== CBX1 (Chromobox protein (CHCB1)), Gallus gallus ==

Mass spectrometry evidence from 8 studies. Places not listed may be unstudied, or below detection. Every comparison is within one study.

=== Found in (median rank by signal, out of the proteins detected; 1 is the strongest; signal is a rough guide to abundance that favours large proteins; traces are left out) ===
- chondrogenic micromass culture; rank 850 of 5900 (1 study)
- brain; rank 1500 of 6300 (1 study)
- midbrain; rank 1500 of 5800 (1 study)
- embryonic fibroblasts; rank 1300 of 2300 (1 study)
- liver; rank 2500 of 5300 (1 study)
- DT40 cells; rank 2800 of 4100 (1 study)
- bursa of Fabricius (Gallus gallus with Reticuloendotheliosis virus); rank 3500 of 5600 (1 study)

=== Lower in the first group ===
- day 15 vs day 1 of chondrogenic culture [chondrogenic micromass cultures from chicken embryonic limb bud chondroprogenitor cells]: 2.2× (n=3)

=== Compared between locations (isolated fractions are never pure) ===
- migrasomes (collagen) vs cell body [Gallus gallus embryo cells]: 2.6× lower (n=3)
- migrasomes (trypsin) vs cell body [Gallus gallus embryo cells]: 2.8× lower (n=2)